Ptk7 (Inactive tyrosine-protein kinase 7), Rattus norvegicus

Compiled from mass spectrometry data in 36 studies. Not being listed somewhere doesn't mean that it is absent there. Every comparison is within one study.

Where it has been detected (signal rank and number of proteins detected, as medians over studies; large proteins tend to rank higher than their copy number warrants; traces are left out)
- R28 cells	no. 490 of 4200 (1 study)
- heart primordium	no. 780 of 7200 (1 study)
- cardiac fibroblasts	no. 540 of 2800 (1 study)
- bone marrow mesenchymal stromal cells	no. 970 of 7300 (1 study)
- lung	no. 1000 of 7600 (2 studies, 880 to 1200)
- cardiomyocyte-neuron co-culture	no. 690 of 2500 (1 study)
- primitive heart tube	no. 1200 of 7100 (1 study)
- biotube graft	no. 570 of 1600 (1 study)
- astrocytes	no. 900 of 3700 (1 study)
- neurointermediate lobe of pituitary	no. 1500 of 7400 (2 studies, 890 to 2100)
- atrial cardiomyocytes	no. 1200 of 4400 (1 study)
- Sertoli cells	no. 1300 of 4400 (1 study)
- cardiomyocytes	no. 1400 of 4200 (2 studies, 1200 to 1600)
- urine	no. 960 of 1900 (1 study)
- glomerulus	no. 1800 of 6200 (1 study)
- INS-1E cells	no. 2300 of 10000 (1 study)
- spinal cord	no. 2300 of 6700 (2 studies, 1400 to 3200)
- cultured neuronal cells	no. 2500 of 6300 (1 study)
- thymus	no. 2000 of 3800 (1 study)
- submandibular gland	no. 2200 of 4700 (1 study)
- kidney	no. 3000 of 7300 (3 studies, 2600 to 5200)
- trigeminal ganglion	no. 2400 of 4800 (1 study)
- PC12 cells	no. 2100 of 3700 (2 studies, 1800 to 2500)
- testis	no. 2800 of 5600 (1 study)
- spermatids	no. 2500 of 4200 (1 study)
- nucleus accumbens	no. 3100 of 4600 (1 study)
- frontal cortex	no. 3900 of 5800 (2 studies, 3300 to 4400)
- hippocampus	no. 4700 of 8000 (3 studies, 3300 to 5200)
- kidney tubules	no. 4100 of 5900 (1 study)

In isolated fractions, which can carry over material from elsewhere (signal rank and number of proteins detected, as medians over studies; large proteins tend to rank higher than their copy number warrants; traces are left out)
- L6 myoblasts, membranes	no. 36 of 6200 (1 study)
- cultured neuronal cells, culture medium	no. 450 of 2900 (1 study)
- INS-1E cells, membranes	no. 1700 of 9300 (1 study)
- INS-1E cells, nucleus	no. 1800 of 9300 (1 study)

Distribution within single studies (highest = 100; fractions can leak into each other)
- lung 100, kidney 23, testis 21
- fractions of INS-1E cells: nucleus 100, membranes 86, whole 60, cytoplasm 13

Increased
- hippocampus of 8.5-month-old male rats | NHE6 knockout vs wild type | 1.4× (n=7)
- neonatal rat ventricular myocytes in culture | Tbx18 transduction vs GFP transduction | 1.4× (n=5)

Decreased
- angiotumoroids of primary rat breast tumor cells co-cultured with adipose-derived microvascular fragments in low-attachment culture vs spheroids of rat adipose-derived microvascular fragments grown in low-attachment culture | angiotumoroid (tumor cells plus microvascular fragments) vs microvascular fragment spheroid | quantified only in MVF spheroid (n=4)
- rat INS-1E insulinoma cells | thapsigargin 200 nM (16 h) vs untreated | 1.6× (n=2)
- rat INS-1E insulinoma cells | thapsigargin 200 nM (24 h) vs untreated | 1.9× (n=2)
- membrane-enriched fraction of rat L6 myoblast cell line differentiated into myotubes | 3 days of differentiation vs undifferentiated myoblasts | 2.4× (n=3)
- membrane-enriched fraction of rat L6 myoblast cell line differentiated into myotubes | 7-day myotubes vs undifferentiated myoblasts | 3.7× (n=3)

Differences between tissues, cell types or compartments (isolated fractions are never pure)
- Rattus norvegicus | cardiac fibroblasts vs cardiomyocytes | 3× higher (n=3)
- Rattus norvegicus INS-1E cells | cytoplasm vs total lysate | 5.7× lower (n=3)
- Rattus norvegicus INS-1E cells | nucleus vs total lysate | 1.6× higher (n=3)
- Rattus norvegicus | tubules vs glomeruli, after ex vivo perifusion | 9.4× lower (n=3)
- Rattus norvegicus | lung vs kidney | 4.1× higher (n=4)